HIF1 (HAT1-interacting factor 1), Saccharomyces cerevisiae

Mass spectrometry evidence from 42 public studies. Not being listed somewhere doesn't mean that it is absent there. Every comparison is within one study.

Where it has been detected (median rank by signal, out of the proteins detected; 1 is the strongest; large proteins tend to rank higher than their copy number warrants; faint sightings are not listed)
- colonies: no. 1400 of 2500 (1 study)
- cultured cells: no. 1900 of 3800 (36 studies, middle half 1700 to 2200)
- meiotic cells: no. 1700 of 2600 (1 study)

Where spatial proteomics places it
- nucleus: yeast cells

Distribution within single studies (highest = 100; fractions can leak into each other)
- fractions of cultured cells: 50 kDa filter retentate 100, 30 kDa filter retentate 7
- fractions of cultured cells: cytosol 100, 1,000 g pellet 18, 24,000 g pellet 16, 6,000 g pellet 14, down to 3,000 g pellet 12

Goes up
- Saccharomyces cerevisiae chemostat cultures at dilution rate 0.2 per hour | nitrogen limitation (C/N 50) vs carbon limitation | 2.2x (n=2)
- Saccharomyces cerevisiae cells | 42 °C for 60 min vs 25 °C, Hsf1-depleted Msn2/4-deleted cells | quantified only in Mutant pellet 42C (n=3)

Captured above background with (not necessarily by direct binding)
- streptavidin pull-downs of desthiobiotin-labeled proteins from Saccharomyces cerevisiae cells | DestniID-Odc1 proximity labeling vs empty-vector control | quantified only in DestniID-Odc1 (n=3)

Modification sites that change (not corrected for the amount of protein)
- S375 phosphorylation (Q12373): Saccharomyces cerevisiae wild-type cells grown in synthetic dextrose complete medium | nitrogen starvation vs exponential growth, wild type | 2.4x lower (n=6)